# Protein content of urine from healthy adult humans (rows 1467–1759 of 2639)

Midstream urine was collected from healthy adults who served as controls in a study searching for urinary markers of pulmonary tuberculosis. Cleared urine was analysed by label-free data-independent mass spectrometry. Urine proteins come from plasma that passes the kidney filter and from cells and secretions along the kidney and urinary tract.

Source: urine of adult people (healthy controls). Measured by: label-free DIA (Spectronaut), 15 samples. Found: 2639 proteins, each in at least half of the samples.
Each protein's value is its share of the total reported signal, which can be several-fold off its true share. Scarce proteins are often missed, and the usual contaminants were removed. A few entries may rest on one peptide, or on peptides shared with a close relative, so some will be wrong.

rank	id	abundance (ppm)	seen_in
1467	MAN2B1	26	13/15
1468	TRIM28	26	12/15
1469	A0A5C2FVW2	26	14/15
1470	PCBP1	26	12/15
1471	A0A5C2GS92	26	15/15
1472	A0A5C2GID1	26	13/15
1473	Q9Y4I9	26	14/15
1474	GABRG2	26	8/15
1475	A0A5C2GRC6	26	14/15
1476	LASP1	26	15/15
1477	GPC4	26	15/15
1478	A0A5C2GTT7	26	14/15
1479	A0A5C2GZK9	26	9/15
1480	DAK	26	15/15
1481	ADIRF	26	14/15
1482	EMC10	26	12/15
1483	FTH1	26	14/15
1484	TG	25	13/15
1485	A0A5C2GCG4	25	13/15
1486	MPZL1	25	15/15
1487	SLC10A3	25	11/15
1488	A0A5C2G2F9	25	13/15
1489	B4DPH5	25	15/15
1490	SFN	25	12/15
1491	SH3BGRL	25	15/15
1492	NXNL1	25	11/15
1493	CD109	25	14/15
1494	PEPD	25	14/15
1495	A0A5C2G9Q2	25	15/15
1496	LAMA5	25	15/15
1497	FCGR2A	25	14/15
1498	SERPINB13	25	8/15
1499	ANXA7	25	15/15
1500	A0A7S5EVF5	25	15/15
1501	A0A5C2FZ15	25	13/15
1502	ENPP2	25	13/15
1503	AKR1B1	25	15/15
1504	SCEL	25	12/15
1505	A0A5C2FYV7	25	15/15
1506	HMGN1	25	13/15
1507	CDH3	25	15/15
1508	CA12	25	13/15
1509	A0A5C2GNA5	25	12/15
1510	A0A5C2FVD8	25	8/15
1511	EHD4	25	13/15
1512	CSF1R	25	15/15
1513	PFKL	24	10/15
1514	ATP6V1G1	24	13/15
1515	A0A5C2FXZ9	24	10/15
1516	A0A5C2G711	24	15/15
1517	SRI	24	14/15
1518	B4DMH5	24	14/15
1519	A0A5C2G3N3	24	15/15
1520	ALAD	24	15/15
1521	VPS28	24	15/15
1522	A0A5C2FV93	24	13/15
1523	CHODL	24	15/15
1524	RBKS	24	9/15
1525	KREMEN1	24	13/15
1526	SMOC2	24	13/15
1527	IGFBP5	24	15/15
1528	IL2RB	24	15/15
1529	LBP	24	15/15
1530	GLG1	24	15/15
1531	ARPC5	24	13/15
1532	A0A5C2FTZ2	24	15/15
1533	STC1	24	13/15
1534	A0A5C2FZ24	24	13/15
1535	A0A5C2FUY8	24	15/15
1536	RAB14	24	15/15
1537	SLC36A2	24	15/15
1538	HSP90AA1	23	15/15
1539	SEZ6L2	23	15/15
1540	NPR1	23	14/15
1541	A0A5C2GJP1	23	14/15
1542	LSAMP	23	15/15
1543	GSS	23	14/15
1544	MYL12B/MYL12A	23	15/15
1545	RALB	23	14/15
1546	ELFN1	23	15/15
1547	LAMB1	23	14/15
1548	HGFAC	23	15/15
1549	GANAB	23	15/15
1550	MSR1	23	13/15
1551	HINT1	23	15/15
1552	OMD	23	15/15
1553	OGN	23	14/15
1554	A0A5C2GB28	23	13/15
1555	NAPRT	23	13/15
1556	RARRES2	23	14/15
1557	A0A5C2FZY6	23	13/15
1558	D3DPU2	23	14/15
1559	GNAS	23	15/15
1560	MAG	23	15/15
1561	CZIB	23	11/15
1562	B7ZLF8	23	11/15
1563	RBBP4	23	13/15
1564	CYBRD1	22	15/15
1565	THBS1	22	10/15
1566	PLXDC1	22	15/15
1567	LTBP1	22	15/15
1568	TOLLIP	22	15/15
1569	A0A5C2G171	22	12/15
1570	A0A5C2FUL5	22	11/15
1571	PCDHA6	22	15/15
1572	A0A5C2GH36	22	14/15
1573	A0A5C2GF98	22	14/15
1574	A0A5C2GSY7	22	13/15
1575	CLMP	22	13/15
1576	SDK2	22	10/15
1577	A0A5C2G067	22	12/15
1578	A0A7S5C094	22	12/15
1579	MOCS2	22	15/15
1580	A0A5C2GLP0	22	12/15
1581	GIPR	22	9/15
1582	PLAUR	22	8/15
1583	CD83	22	14/15
1584	GP5	22	15/15
1585	YWHAG	22	15/15
1586	TPST2	22	15/15
1587	HNMT	22	15/15
1588	A0A5C2G719	22	15/15
1589	LRRC15	21	14/15
1590	A0A5C2G3M4	21	9/15
1591	PDPN	21	14/15
1592	C5	21	15/15
1593	RAD23B	21	15/15
1594	ACTR2	21	15/15
1595	FCGBP	21	15/15
1596	A0A5C2G2I2	21	12/15
1597	S6C4S2	21	14/15
1598	TIMP3	21	13/15
1599	TGM2	21	14/15
1600	CAPZB	21	14/15
1601	NCSTN	21	15/15
1602	A0A5C2GAT0	21	13/15
1603	CANX	21	15/15
1604	GHR	21	13/15
1605	CAPZA1	21	13/15
1606	CAPN1	21	15/15
1607	TSPAN1	21	13/15
1608	ADAMTS2	21	14/15
1609	GNPDA1	21	13/15
1610	QDPR	21	14/15
1611	SMIM24	21	14/15
1612	A0A5C2GUD9	21	8/15
1613	HEL-S-90n	21	14/15
1614	A0A7S5C0F5	21	14/15
1615	PSMA7	21	13/15
1616	COL11A2	20	15/15
1617	GPRC5A	20	15/15
1618	CNP	20	13/15
1619	A0A0A1HAW1	20	10/15
1620	NID2	20	15/15
1621	HPD	20	12/15
1622	GPI	20	15/15
1623	FSHB	20	12/15
1624	A0A5C2GBZ9	20	15/15
1625	AZU1	20	11/15
1626	A0A5C2GIJ0	20	13/15
1627	APRT	20	15/15
1628	CPD	20	15/15
1629	MAP3K1	20	12/15
1630	PCK1	20	15/15
1631	SLC6A19	20	14/15
1632	VDAC2	20	15/15
1633	F7	20	15/15
1634	A0A7T0LPG4	20	14/15
1635	A0A5C2GK17	20	13/15
1636	C6	20	12/15
1637	A0A5C2G728	20	10/15
1638	PNP	20	15/15
1639	CALD1	20	14/15
1640	A0A5C2G2F7	20	15/15
1641	APOL1	20	15/15
1642	FBN2	20	11/15
1643	A0A0X9T7P6	20	15/15
1644	SLC5A2	20	10/15
1645	PODXL2	19	15/15
1646	A0A5C2GGR9	19	15/15
1647	FAH	19	15/15
1648	INHBB	19	14/15
1649	CAPG	19	15/15
1650	B2M	19	15/15
1651	CHD7	19	11/15
1652	VNN1	19	14/15
1653	CD47	19	15/15
1654	PGD	19	15/15
1655	GAS6	19	9/15
1656	KRT19	19	14/15
1657	GPD1L	19	14/15
1658	A0A109PPC2	19	15/15
1659	A0A5C2G3Y3	19	9/15
1660	A0A5C2GG67	19	11/15
1661	DSTN	19	13/15
1662	A0A5C2G2Y5	19	11/15
1663	TBCA	19	14/15
1664	A0A5C2FTZ7	19	9/15
1665	A0A5C2GJT2	19	14/15
1666	EGFR	19	15/15
1667	A0A5C2GJ89	19	15/15
1668	A0A5C2GVC0	19	14/15
1669	A0A5C2G010	19	13/15
1670	YWHAQ	19	15/15
1671	SMO	19	13/15
1672	IGF2R	19	15/15
1673	GNA11	19	14/15
1674	CDH8	19	14/15
1675	CADM2	19	15/15
1676	BANF1	19	13/15
1677	ACTN4	19	15/15
1678	ABRACL	19	13/15
1679	CCDC33	19	13/15
1680	A0A5C2G1G2	19	15/15
1681	PTPRM	18	15/15
1682	A0A5C2GHE0	18	12/15
1683	PDIA3	18	15/15
1684	ABCB11	18	10/15
1685	PDCD1	18	15/15
1686	A0A5C2G830	18	15/15
1687	A0A5C2GTI6	18	13/15
1688	IDUA	18	15/15
1689	P4HB	18	15/15
1690	CMBL	18	15/15
1691	FLRT3	18	15/15
1692	CD46	18	15/15
1693	ICAM3	18	15/15
1694	CHMP2B	18	15/15
1695	OSMR	18	14/15
1696	GNPTG	18	15/15
1697	USH2A	18	9/15
1698	CRNKL1	18	13/15
1699	GGACT	18	15/15
1700	GP1BA	18	14/15
1701	SNX33	18	11/15
1702	EPCAM	18	11/15
1703	A0A5C2GZ77	18	15/15
1704	TRDN	18	11/15
1705	RAB2A	18	13/15
1706	A0A5C2G9L9	18	11/15
1707	IGKV6D-21	18	12/15
1708	RAB7A	18	14/15
1709	SLC12A3	17	13/15
1710	PCYOX1	17	15/15
1711	CCT7	17	10/15
1712	A0A5C2G4F7	17	15/15
1713	MUC5B	17	13/15
1714	ARPC4	17	15/15
1715	MGAT5	17	13/15
1716	A0A5C2FVH4	17	12/15
1717	PLXNB2	17	14/15
1718	RPS28	17	11/15
1719	MICA	17	8/15
1720	SNAP23	17	13/15
1721	NQO2	17	15/15
1722	A0A5C2G1W5	17	8/15
1723	TPT1	17	11/15
1724	LGMN	17	14/15
1725	Q9H2J9	17	13/15
1726	HSPA13	17	12/15
1727	ATP6V1F	17	10/15
1728	CAT	17	14/15
1729	MIOX	17	8/15
1730	PTGFRN	17	15/15
1731	S6C4R7	17	13/15
1732	A0A5C2G0Q3	17	15/15
1733	FZD1	17	13/15
1734	C1R	17	15/15
1735	A0A5C2GMW0	17	14/15
1736	MYH9	17	15/15
1737	A0A5C2G823	17	10/15
1738	NIT2	17	14/15
1739	TNR	17	14/15
1740	AMPH	17	14/15
1741	ERP44	17	15/15
1742	FDX1	17	15/15
1743	ASL	17	14/15
1744	A0A5C2G3P7	16	11/15
1745	MYRF	16	12/15
1746	TUBB	16	15/15
1747	UPK1A	16	12/15
1748	KRT18	16	15/15
1749	A0A5C2GJF8	16	12/15
1750	CGREF1	16	14/15
1751	CALU	16	14/15
1752	CAPN7	16	15/15
1753	SLC13A2	16	12/15
1754	SPOCK2	16	15/15
1755	PSMA6	16	14/15
1756	SULT2B1	16	9/15
1757	LDLR	16	12/15
1758	VASP	16	14/15
1759	CD36	16	14/15